# RTT107 Regulator of Ty1 transposition protein 107 in Saccharomyces cerevisiae [P38850]

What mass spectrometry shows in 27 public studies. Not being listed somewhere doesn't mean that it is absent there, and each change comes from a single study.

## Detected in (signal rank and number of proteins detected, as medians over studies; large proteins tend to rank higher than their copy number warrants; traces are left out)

- cultured cells — no. 2000 of 3900 (21 studies, middle half 1700 to 2200)

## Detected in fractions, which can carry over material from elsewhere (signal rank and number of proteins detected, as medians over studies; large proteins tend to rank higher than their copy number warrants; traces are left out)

- cultured cells, chromatin — no. 920 of 4300 (2 studies, 730 to 1100)

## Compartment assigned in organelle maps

- nucleus — yeast cells

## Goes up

- Saccharomyces cerevisiae chemostat cultures at dilution rate 0.2 per hour | nitrogen limitation (C/N 30) vs carbon limitation | 1.4-fold (n=2)
- Saccharomyces cerevisiae chemostat cultures at dilution rate 0.2 per hour | nitrogen limitation (C/N 50) vs carbon limitation | 1.5-fold (n=2)

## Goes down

- Saccharomyces cerevisiae cells | 37 °C for 60 min vs 25 °C, Hsf1-depleted Msn2/4-deleted cells | quantified only in Mutant pellet 25C (n=3)

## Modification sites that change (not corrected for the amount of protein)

- S540 phosphorylation (P38850): Saccharomyces cerevisiae cells grown in synthetic dextrose complete medium | rapamycin for 1 h vs untreated, in npr1 deletion cells | 1.7-fold lower (n=3)
- S540 phosphorylation (P38850): Saccharomyces cerevisiae wild-type cells grown in synthetic dextrose complete medium | nitrogen starvation vs exponential growth, wild type | 1.6-fold lower (n=6)
- S566 phosphorylation (P38850): Saccharomyces cerevisiae wild-type cells grown in synthetic dextrose complete medium | nitrogen starvation vs exponential growth, wild type | 1.9-fold lower (n=6)
- S806 phosphorylation (P38850): Saccharomyces cerevisiae wild-type cells grown in synthetic dextrose complete medium | nitrogen starvation vs exponential growth, wild type | 1.6-fold lower (n=6)
- T615 phosphorylation (P38850): Saccharomyces cerevisiae wild-type cells grown in synthetic dextrose complete medium | nitrogen starvation vs exponential growth, wild type | 2.6-fold lower (n=6)